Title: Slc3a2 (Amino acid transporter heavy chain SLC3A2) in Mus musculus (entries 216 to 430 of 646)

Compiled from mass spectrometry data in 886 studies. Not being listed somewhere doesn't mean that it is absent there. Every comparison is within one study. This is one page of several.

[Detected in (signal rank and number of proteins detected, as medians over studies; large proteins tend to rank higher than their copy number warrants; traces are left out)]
lineage-negative bone marrow cells [no. 790 of 4000 (1 study)]
reticulocytes [no. 560 of 2000 (1 study)]
tear fluid [no. 460 of 1300 (2 studies, 430 to 490)]
head [no. 970 of 5800 (1 study)]
forepaw [no. 750 of 3500 (1 study)]
Hoxb8-derived macrophages [no. 920 of 5100 (2 studies, 910 to 930)]
C2C12 myotubes [no. 780 of 3700 (4 studies, 220 to 1200)]
bone marrow inflammatory monocytes [no. 1100 of 6700 (1 study)]
colon epithelial cells [no. 880 of 4700 (5 studies, 230 to 1500)]
neuroblastoma tumor [no. 1200 of 8200 (2 studies, 920 to 1500)]
diaphragm [no. 1000 of 6100 (1 study)]
cortical neurons (Mus musculus with West Nile virus) [no. 920 of 4800 (1 study)]
blood plasma [no. 400 of 900 (8 studies, middle half 360 to 460)]
renal proximal tubule cells [no. 600 of 2000 (1 study)]
distal colon [no. 1000 of 6000 (1 study)]
pericytes [no. 960 of 5000 (1 study)]
proximal colon [no. 1000 of 5900 (1 study)]
N9 microglia [no. 1100 of 6300 (1 study)]
monocytic MDSCs [no. 610 of 1900 (1 study)]
1-cell embryo [no. 710 of 2500 (1 study)]
paw skin [no. 1200 of 6900 (2 studies, 1100 to 1300)]
primary hepatocytes [no. 1000 of 4900 (2 studies, 550 to 1500)]
8-cell embryo [no. 710 of 2400 (3 studies, 420 to 1000)]
round spermatids [no. 1200 of 6100 (2 studies, 960 to 1300)]
preCFU-E bone marrow progenitors [no. 990 of 4400 (1 study)]
CD4+ T cells [no. 1300 of 7100 (7 studies, 500 to 2100)]
lung [no. 1100 of 5400 (20 studies, middle half 1000 to 1400)]
muscle satellite cells [no. 790 of 2700 (1 study)]
2-cell embryo [no. 720 of 2200 (1 study)]
neural progenitor cells [no. 1000 of 4600 (2 studies, 660 to 1400)]
iKras PDAC cells [no. 1100 of 5100 (1 study)]
kidney (Mus musculus with Mouse kidney parvovirus) [no. 720 of 2100 (1 study)]
pancreatic cancer organoids [no. 1100 of 5100 (1 study)]
preMegE bone marrow progenitors [no. 1000 of 4200 (1 study)]
kidney abscess (Mus musculus with Staphylococcus aureus) [no. 730 of 2100 (1 study)]
osteoclasts [no. 940 of 3400 (1 study)]
4-cell embryo [no. 730 of 2000 (3 studies, 330 to 900)]
γδT17 cells [no. 1300 of 6100 (1 study)]
bEnd.3 cells [no. 1200 of 5300 (2 studies, 1100 to 1300)]
fetal liver HSPCs [no. 1000 of 3800 (1 study)]
dorsal root ganglion macrophages [no. 700 of 1900 (1 study)]
alveolar type 2 cells [no. 1000 of 3700 (1 study)]
ileum [no. 660 of 1600 (3 studies, 490 to 760)]
pancreatic beta cells [no. 870 of 2700 (2 studies, 340 to 1400)]
morula [no. 840 of 2400 (4 studies, 420 to 1100)]
AML cells [no. 1300 of 5600 (1 study)]
peripheral nerve [no. 930 of 2900 (1 study)]
mammary tumor cells [no. 900 of 2800 (2 studies, 780 to 1000)]
sperm [no. 1100 of 4200 (3 studies, 190 to 1100)]
retinal progenitor cells [no. 1200 of 4700 (1 study)]
calvarial osteoblasts [no. 1200 of 4800 (1 study)]
bone marrow pro/pre-B cells [no. 1100 of 4200 (1 study)]
urine [no. 450 of 640 (1 study)]
cerebrospinal fluid [no. 780 of 1900 (3 studies, 520 to 880)]
pre-B cells [no. 980 of 3000 (2 studies, 440 to 1500)]
kidney glomerulus [no. 1700 of 8800 (1 study)]
cecal submucosal edema [no. 820 of 2100 (1 study)]
naive CD8+ T cells [no. 1300 of 4700 (2 studies, 1200 to 1300)]
activated CD4+ T cells [no. 1200 of 4600 (2 studies, 1200 to 1300)]
cornea (Mus musculus with Homo sapiens) [no. 530 of 830 (1 study)]
oocytes and preimplantation embryos [no. 950 of 2600 (1 study)]
blood myeloid cells [no. 1500 of 6000 (1 study)]
thoracic aorta [no. 1700 of 7900 (1 study)]
tail tendon [no. 930 of 2300 (1 study)]
cardiac outflow tract [no. 1500 of 6200 (1 study)]
brown adipose tissue [no. 1300 of 4600 (9 studies, middle half 1200 to 1700)]
lens fiber cells [no. 960 of 2300 (1 study)]
inhibitory forebrain neurons [no. 1200 of 3800 (1 study)]
lung neutrophils [no. 1300 of 4000 (2 studies, 1200 to 1400)]
abscess interface (Mus musculus with Staphylococcus aureus) [no. 960 of 2200 (1 study)]
colon [no. 1300 of 3900 (9 studies, middle half 1200 to 1600)]
mini-oocytes [no. 1600 of 6000 (1 study)]
peritoneal exudate cells [no. 1400 of 4700 (1 study)]
bronchoalveolar lavage fluid [no. 690 of 1100 (3 studies, 99 to 1500)]
peritoneal macrophages [no. 1800 of 6800 (1 study)]
large intestine [no. 1800 of 7300 (1 study)]
skin [no. 1100 of 2700 (3 studies, 540 to 1800)]
ileum (Mus musculus with Schistosoma mansoni) [no. 710 of 1100 (1 study)]
Paneth cells [no. 1500 of 4600 (1 study)]
colon secretory progenitor cells [no. 740 of 1100 (1 study)]
bone marrow monocytes [no. 1400 of 4100 (1 study)]
aorta [no. 1400 of 4000 (4 studies, 930 to 1700)]
saliva [no. 1200 of 2700 (1 study)]
cornea [no. 760 of 1100 (1 study)]
LSK hematopoietic stem and progenitor cells [no. 880 of 1500 (1 study)]
nucleus pulposus [no. 1500 of 4300 (1 study)]
superior mesenteric artery [no. 1200 of 2400 (1 study)]
Paneth cells (Mus musculus with Salmonella enterica) [no. 1600 of 4600 (1 study)]
bone marrow neutrophils [no. 1500 of 4000 (3 studies, 1400 to 2100)]
glomeruli [no. 2400 of 9700 (1 study)]
midbrain [no. 1700 of 5100 (1 study)]
gastrocnemius muscle [no. 1400 of 3100 (4 studies, 950 to 2600)]
synovial fluid [no. 1100 of 2000 (1 study)]
heart left ventricle [no. 1800 of 5000 (3 studies, 1500 to 2400)]
cortical thymic epithelial cells [no. 1400 of 2900 (1 study)]
mesangial cells [no. 1500 of 3500 (1 study)]
colon crypt stem cells [no. 1000 of 1600 (1 study)]
colon absorptive progenitor cells [no. 1100 of 1600 (1 study)]
spleen T cells [no. 1600 of 3300 (1 study)]
muscle [no. 1600 of 3500 (1 study)]
colon (Mus musculus with Citrobacter rodentium) [no. 1900 of 4700 (1 study)]
aortic root [no. 1400 of 2400 (1 study)]
skeletal muscle [no. 1800 of 3700 (11 studies, middle half 1700 to 2100)]
right atrium [no. 2200 of 5500 (1 study)]
naive CD4+ T cells [no. 1900 of 3800 (3 studies, 1800 to 1900)]
mammary xenograft tumor (Homo sapiens with Mus musculus) [no. 2700 of 8100 (1 study)]
quadriceps muscle [no. 2000 of 4000 (3 studies, 1300 to 2800)]
cardiomyocytes [no. 2400 of 5800 (2 studies, 1900 to 2800)]
pancreatic ductal adenocarcinoma xenograft (Homo sapiens with Mus musculus) [no. 1700 of 2800 (1 study)]
forebrain excitatory neurons [no. 2200 of 4700 (1 study)]
soleus muscle [no. 2200 of 4500 (4 studies, 1500 to 3400)]
liver [no. 2500 of 5400 (59 studies, middle half 2000 to 2900)]
heart [no. 2300 of 4600 (15 studies, middle half 2000 to 2900)]
left atrium [no. 2500 of 5500 (1 study)]
tibialis anterior muscle [no. 1900 of 2800 (1 study)]
muscle-tendon junction [no. 2100 of 3400 (1 study)]
glomerular endothelial cells [no. 2300 of 4000 (1 study)]
spleen B cells [no. 2800 of 5900 (2 studies, 2700 to 2800)]
left ventricle [no. 2500 of 4900 (4 studies, 1100 to 3300)]
right ventricle [no. 2600 of 5000 (2 studies, 2100 to 3100)]
cecum [no. 2400 of 4200 (1 study)]
B cells [no. 3000 of 6000 (3 studies, 1500 to 3400)]
marginal zone B cells [no. 3100 of 4900 (1 study)]
splenic marginal zone B cells [no. 3100 of 4900 (1 study)]

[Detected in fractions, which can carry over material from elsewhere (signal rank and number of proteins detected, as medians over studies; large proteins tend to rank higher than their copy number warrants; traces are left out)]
M1 myeloid leukemia cells, cell surface [no. 1 of 800 (1 study)]
embryonic fibroblasts, cell surface [no. 3 of 570 (1 study)]
embryonic stem cells, cell surface [no. 7 of 1000 (1 study)]
T-cell blasts, exosomes [no. 18 of 3100 (1 study)]
bone marrow-derived macrophages, phagosomes [no. 15 of 2100 (1 study)]
B16-F1R2 cells, extracellular vesicles [no. 13 of 1500 (1 study)]
pancreatic cancer cells, cell surface [no. 9 of 590 (1 study)]
E0771 LM2 cells, plasma membrane [no. 22 of 3300 (1 study)]
B16-F1 cells, extracellular vesicles [no. 15 of 1500 (1 study)]
B16-F10 cells, extracellular vesicles [no. 16 of 1400 (2 studies)]
brain microvessels, microvascular fragments [no. 44 of 9100 (1 study)]
COPI vesicles [no. 18 of 560 (1 study)]
HCA1 hepatocellular carcinoma cells, extracellular vesicles [no. 19 of 560 (1 study)]
T-cell blasts, T-cell immunological synaptosomes [no. 49 of 3300 (1 study)]
4T1 cells, small extracellular vesicles [no. 60 of 3300 (2 studies, 37 to 83)]
4T1 cells, microvesicles [no. 23 of 460 (1 study)]
testis, extracellular vesicles [no. 27 of 500 (1 study)]
GT1-7 cells, mitochondria [no. 73 of 3400 (1 study)]
GT1-7 cells, light organelle pellet [no. 81 of 3500 (1 study)]
hepatic stellate cells, membranes [no. 95 of 3900 (1 study)]
4T1 cells, big extracellular vesicles [no. 39 of 620 (1 study)]
induced regulatory T cells, cell surface [no. 78 of 2400 (1 study)]
cytotoxic T cells, extracellular vesicles [no. 54 of 1100 (2 studies, 48 to 59)]
cerebral cortex, synaptic membranes [no. 56 of 1100 (1 study)]
brain, extracellular vesicles [no. 69 of 1700 (4 studies, 40 to 180)]
dermal microvascular endothelial cells, extracellular vesicles [no. 100 of 3300 (1 study)]
cultured cancer cell lines, extracellular vesicles [no. 67 of 1400 (1 study)]
cerebellar neurons, axons [no. 62 of 1100 (1 study)]
intestine, integral membranes [no. 82 of 1900 (1 study)]
hippocampus, P2 membrane fraction [no. 100 of 2900 (1 study)]
cerebellum, synaptic membranes [no. 110 of 3000 (1 study)]
liver, extracellular matrix [no. 110 of 2800 (1 study)]
hippocampus, autophagic vesicles [no. 89 of 1800 (1 study)]
striatum, extracellular vesicles [no. 61 of 790 (1 study)]
MH-S cells, extracellular vesicles [no. 140 of 4300 (1 study)]
hippocampus, synaptic membranes [no. 120 of 2900 (1 study)]
spleen, integral membranes [no. 110 of 2200 (1 study)]
striatum, synaptic membranes [no. 130 of 2700 (2 studies, 120 to 130)]
K7M2 cells, extracellular vesicles [no. 66 of 700 (1 study)]
SCLC cells, extracellular vesicles [no. 120 of 2300 (1 study)]
TKE2 cells, extracellular vesicles [no. 89 of 1200 (1 study)]
mesothelial cells, membranes [no. 200 of 6000 (1 study)]
4T1 cells, extracellular vesicles [no. 89 of 1100 (1 study)]
splenic dendritic cells, plasma membrane [no. 100 of 1400 (1 study)]
placenta, extracellular vesicles [no. 95 of 1200 (1 study)]
cortical neuron neurites, neurites [no. 180 of 4500 (1 study)]
cortical neurons, axons [no. 94 of 1100 (1 study)]
forebrain, integral membranes [no. 120 of 1900 (1 study)]
brain, membranes [no. 180 of 3900 (3 studies, 160 to 190)]
retina, membranes [no. 140 of 2600 (2 studies, 110 to 180)]
inferior colliculus, synaptosome-enriched P2 fraction [no. 200 of 4700 (1 study)]
prefrontal cortex, synaptic membranes [no. 160 of 3100 (1 study)]
striatum synaptosomes, synaptosomes [no. 150 of 2500 (1 study)]
Melan-A cells, extracellular vesicles [no. 88 of 830 (1 study)]
intestinal organoids, mitochondria [no. 160 of 2700 (1 study)]
cerebral cortex, synaptosomes [no. 260 of 6400 (2 studies, 210 to 310)]
hippocampus, synaptosomes [no. 210 of 3900 (6 studies, 140 to 340)]
kidney, integral membranes [no. 140 of 1700 (1 study)]
synaptosomes [no. 160 of 2300 (2 studies, 150 to 180)]
RAW264.7 cells, phagosomes [no. 180 of 2800 (1 study)]
brain, synaptosomes [no. 150 of 1800 (1 study)]
bone marrow, membranes [no. 330 of 8500 (1 study)]
brain, synaptic vesicles [no. 200 of 3100 (1 study)]
brain and spinal cord, myelin [no. 250 of 4400 (1 study)]
small intestinal epithelial cells, membranes [no. 320 of 6400 (1 study)]
hippocampus, FACS-sorted mossy fiber synaptosomes [no. 200 of 2400 (1 study)]
lung, extracellular vesicles [no. 210 of 2600 (1 study)]
striatum, synaptosomes [no. 270 of 4300 (2 studies, 180 to 370)]
cerebral cortex, synaptoneurosomes [no. 310 of 5500 (2 studies, 160 to 460)]
retina outer nuclear layer, outer nuclear layer [no. 240 of 3200 (1 study)]
cortical neuron soma, soma [no. 340 of 5800 (1 study)]
RAW264.7 cells, exosomes [no. 120 of 790 (1 study)]
brain, mitochondria [no. 230 of 2400 (3 studies, 220 to 260)]
C2C12 cells, extracellular vesicles [no. 110 of 540 (1 study)]
striatum, crude synaptosomes [no. 140 of 830 (1 study)]
MC3T3-E1 cells, matrix vesicles [no. 200 of 1600 (1 study)]
cortical neurons, membranes [no. 220 of 1900 (1 study)]
embryonic fibroblasts, membranes [no. 310 of 3700 (1 study)]
brain, amyloid plaques [no. 130 of 610 (1 study)]
Neuro-2a cells, soluble fraction [no. 200 of 1300 (1 study)]
brain, myelin [no. 200 of 1300 (2 studies, 180 to 220)]
testis, 80S ribosomes [no. 210 of 1400 (1 study)]
adipocytes, extracellular vesicles [no. 240 of 1800 (1 study)]
kidney, extracted fraction [no. 280 of 2300 (1 study)]
RAW264.7 cells, extracellular vesicles [no. 180 of 930 (1 study)]
brown adipocytes, mitochondria [no. 340 of 3200 (1 study)]
brain, synaptoneurosomes [no. 400 of 4300 (1 study)]
J774 macrophages, light membranes [no. 340 of 3100 (1 study)]
dental epithelium, cytoplasm [no. 170 of 790 (1 study)]
cerebral cortex, synaptic fraction [no. 250 of 1700 (1 study)]
neocortex, polysomes [no. 290 of 2000 (1 study)]